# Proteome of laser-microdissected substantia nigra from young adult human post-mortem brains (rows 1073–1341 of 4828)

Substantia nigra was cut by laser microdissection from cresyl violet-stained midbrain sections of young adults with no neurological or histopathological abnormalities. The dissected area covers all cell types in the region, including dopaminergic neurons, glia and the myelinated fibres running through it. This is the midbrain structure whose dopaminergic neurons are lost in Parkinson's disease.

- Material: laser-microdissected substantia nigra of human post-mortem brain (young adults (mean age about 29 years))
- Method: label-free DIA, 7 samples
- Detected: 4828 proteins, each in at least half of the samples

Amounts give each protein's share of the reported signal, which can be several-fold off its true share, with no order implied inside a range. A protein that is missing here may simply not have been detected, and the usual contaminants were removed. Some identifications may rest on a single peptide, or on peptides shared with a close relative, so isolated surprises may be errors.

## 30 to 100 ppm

| Gene | Accession |
| --- | --- |
| AAK1 | Q2M2I8 |
| ABI2 | Q9NYB9 |
| ACADM | P11310 |
| ACADVL | P49748 |
| ACAT2 | Q9BWD1 |
| ACP1 | P24666 |
| ACSL4 | O60488 |
| ACSL6 | Q9UKU0 |
| ACTR2 | P61160 |
| AGAP3 | Q96P47 |
| AGK | Q53H12 |
| AHSA1 | O95433 |
| AIDA | Q96BJ3 |
| AIMP1 | Q12904 |
| ALDH3A2 | P51648 |
| ANKMY2 | Q8IV38 |
| ANXA11 | P50995 |
| AP2A2 | O94973 |
| APBA1 | Q02410 |
| APOA1 | P02647 |
| ARFGEF2 | Q9Y6D5 |
| ARHGAP11A-SCG5 | A0A8I5KS94 |
| ARL2 | P36404 |
| ARL3 | P36405 |
| ATAT1 | Q5SQI0 |
| ATP9A | O75110 |
| BCL2L13 | Q9BXK5 |
| BLVRA | P53004 |
| BLVRB | P30043 |
| BOLA2 | Q9H3K6 |
| BRAF | H7C560 |
| BRK1 | Q8WUW1 |
| BRSK1 | Q8TDC3 |
| BSCL2 | A0A804HHX0 |
| CA1 | P00915 |
| CAMKK1 | Q8N5S9 |
| CAMSAP3 | Q9P1Y5 |
| CANX | P27824 |
| CAPN2 | P17655 |
| CARMIL2 | Q6F5E8 |
| CARS1 | P49589 |
| CBR4 | Q8N4T8 |
| CCDC127 | Q96BQ5 |
| CCDC6 | Q16204 |
| CDC37 | Q16543 |
| CDC42BPB | Q9Y5S2 |
| CEP170B | Q9Y4F5 |
| CHCHD2 | Q9Y6H1 |
| CHDH | Q8NE62 |
| CHORDC1 | Q9UHD1 |
| CISD1 | Q9NZ45 |
| CLIC1 | O00299 |
| CLTA | P09496 |
| COPB1 | P53618 |
| COPB2 | P35606 |
| COPS5 | Q92905 |
| COPS8 | Q99627 |
| CORO1A | P31146 |
| CORO1B | Q9BR76 |
| COTL1 | Q14019 |
| CPLX1 | O14810 |
| CRAT | P43155 |
| CRTAC1 | Q9NQ79 |
| CRYL1 | Q9Y2S2 |
| CTTN | Q14247 |
| CYRIA | Q9H0Q0 |
| CZIB | Q9NWV4 |
| DARS1 | P14868 |
| DDX19A | Q9NUU7 |
| DDX5 | P17844 |
| DENR | O43583 |
| DHRS7 | Q9Y394 |
| DHX9 | Q08211 |
| DIP2B | Q9P265 |
| DLGAP5 | Q15398 |
| DNAJB2 | P25686 |
| DNAJB4 | Q9UDY4 |
| DNAJC11 | Q9NVH1 |
| DUSP3 | P51452 |
| EEF1A2 | Q05639 |
| EIF3A | Q14152 |
| EIF4G1 | Q04637 |
| EIF5 | P55010 |
| EIF5A | P63241 |
| EMC1 | Q8N766 |
| ENPP6 | Q6UWR7 |
| ERI3 | O43414 |
| ESYT1 | Q9BSJ8 |
| ETHE1 | O95571 |
| EWSR1 | Q01844 |
| EZR | P15311 |
| FABP5 | Q01469 |
| FLNB | O75369 |
| FMNL2 | Q96PY5 |
| FSD1L | Q9BXM9 |
| GCLC | P48506 |
| GFM1 | Q96RP9 |
| GIT1 | Q9Y2X7 |
| GMPR2 | Q9P2T1 |
| GNPDA1 | P46926 |
| GPD1 | P21695 |
| GPR158 | Q5T848 |
| GRM3 | Q14832 |
| GSK3A | P49840 |
| GSTK1 | Q9Y2Q3 |
| H2BC12/H2BC12L | O60814 |
| HABP4 | Q5JVS0 |
| HADH | Q16836 |
| HAGH | Q16775 |
| HBG1 | P69891 |
| HDHD2 | Q9H0R4 |
| HDLBP | A0A024R4E5 |
| HNRNPH1 | P31943 |
| HNRNPH3 | P31942 |
| HP1BP3 | Q5SSJ5 |
| HS1BP3 | Q53T59 |
| HSPA1L | P34931 |
| HSPG2 | P98160 |
| HUWE1 | Q7Z6Z7 |
| IGHV3-74 | A0A0B4J1X5 |
| IGSF1 | Q8N6C5 |
| ILF2 | Q12905 |
| IQSEC1 | A0A3B3IRZ4 |
| ITGB1 | P05556 |
| KCNJ6 | P48051 |
| KIAA0513 | O60268 |
| KIF5B | P33176 |
| KTN1 | Q86UP2 |
| LAMB2 | P55268 |
| LAMC1 | P11047 |
| LAMP2 | P13473 |
| LITAF | Q99732 |
| LSS | P48449 |
| MAP2K2 | P36507 |
| MAP2K4 | P45985 |
| MAP7D1 | Q3KQU3 |
| MARCKSL1 | P49006 |
| MCCC1 | Q96RQ3 |
| MCTS1 | Q9ULC4 |
| MVD | P53602 |
| MYADM | Q96S97 |
| MYH14 | Q7Z406 |
| MYH9 | P35579 |
| NACAD | O15069 |
| NDRG3 | Q9UGV2 |
| NDUFS5 | O43920 |
| NFS1 | Q9Y697 |
| NIPSNAP1 | Q9BPW8 |
| NIT2 | Q9NQR4 |
| NOMO2 | Q5JPE7 |
| NOVA1 | P51513 |
| NTRK2 | Q16620 |
| NUTF2 | P61970 |
| OGA | O60502 |
| OLA1 | Q9NTK5 |
| OPTN | Q96CV9 |
| P2RX7 | Q99572 |
| PCCA | P05165 |
| PCDH1 | Q08174 |
| PCDH10 | Q9P2E7 |
| PCLO | Q9Y6V0 |
| PCP4L1 | A6NKN8 |
| PCYOX1 | Q9UHG3 |
| PDK3 | Q15120 |
| PENK | P01210 |
| PEPD | P12955 |
| PEX5L | Q8IYB4 |
| PFDN1 | O60925 |
| PFDN4 | Q9NQP4 |
| PFDN6 | O15212 |
| PI4KA | P42356 |
| PIP4K2B | P78356 |
| PITPNA | Q00169 |
| PLCD1 | P51178 |
| PON2 | A0A0J9YXF2 |
| POR | P16435 |
| PPP1CB | P62140 |
| PPP2R2D | Q66LE6 |
| PPT1 | P50897 |
| PRKAR1A | P10644 |
| PRMT1 | Q99873 |
| PRMT5 | O14744 |
| PSMA7 | O14818 |
| PSMB5 | P28074 |
| PSMC2 | P35998 |
| PSMD12 | O00232 |
| PTMS | P20962 |
| PTPRN | Q16849 |
| PYGM | P11217 |
| QKI | Q96PU8 |
| RAB21 | Q9UL25 |
| RAB39B | Q96DA2 |
| RAB6B | Q9NRW1 |
| RARS1 | P54136 |
| REEP2 | Q9BRK0 |
| RGS14 | H0Y8W3 |
| RGS6 | P49758 |
| RHEB | Q15382 |
| RHOC | P08134 |
| RHOG | P84095 |
| RIMS1 | Q86UR5 |
| RPL23A | P62750 |
| RPL39/RPL39P5 | P62891 |
| RPL4 | P36578 |
| RPN2 | P04844 |
| RPS11 | P62280 |
| RRAS2 | P62070 |
| RTL8C | A6ZKI3 |
| RUVBL1 | Q9Y265 |
| SARS2 | Q9NP81 |
| SCFD2 | Q8WU76 |
| SCN2B | O60939 |
| SEC14L2 | O76054 |
| SEC22B | O75396 |
| SEPTIN6 | Q14141 |
| SERPINB6 | P35237 |
| SET | Q01105 |
| SFPQ | P23246 |
| SGTA | O43765 |
| SHMT2 | P34897 |
| SHTN1 | A0MZ66 |
| SLC17A7 | Q9P2U7 |
| SLC18A2 | Q05940 |
| SLC27A4 | Q6P1M0 |
| SLC2A3 | P11169 |
| SLC30A1 | Q9Y6M5 |
| SLC4A1 | P02730 |
| SLC6A17 | Q9H1V8 |
| SLC6A9 | P48067 |
| SLC7A5 | Q01650 |
| SLC9A1 | P19634 |
| SLIRP | Q9GZT3 |
| SMIM20 | Q8N5G0 |
| SNCB | Q16143 |
| SNTA1 | Q13424 |
| SNX27 | Q96L92 |
| SNX6 | Q9UNH7 |
| SPR | P35270 |
| SRSF1 | Q07955 |
| STAT3 | P40763 |
| STRAP | Q9Y3F4 |
| STUB1 | Q9UNE7 |
| STXBP5 | Q5T5C0 |
| STXBP6 | Q8NFX7 |
| SYNGR2 | O43760 |
| SYT2 | Q8N9I0 |
| TBC1D24 | Q9ULP9 |
| TIMM8A | O60220 |
| TLN1 | Q9Y490 |
| TMEM126B | Q8IUX1 |
| TMEM167A | Q8TBQ9 |
| TMEM205 | Q6UW68 |
| TMEM65 | Q6PI78 |
| TPP2 | P29144 |
| TPPP3 | Q9BW30 |
| TPT1 | P13693 |
| TST | Q16762 |
| UBE2V1 | Q13404 |
| UQCR10 | Q9UDW1 |
| USP54 | Q70EL1 |
| VAMP1 | P23763 |
| VCL | P18206 |
| VPS26B | Q4G0F5 |
| VTA1 | Q9NP79 |
| WASF1 | Q92558 |
| WDR13 | Q9H1Z4 |
| WDR77 | Q9BQA1 |
| XPNPEP1 | Q9NQW7 |
| YIF1B | Q5BJH7 |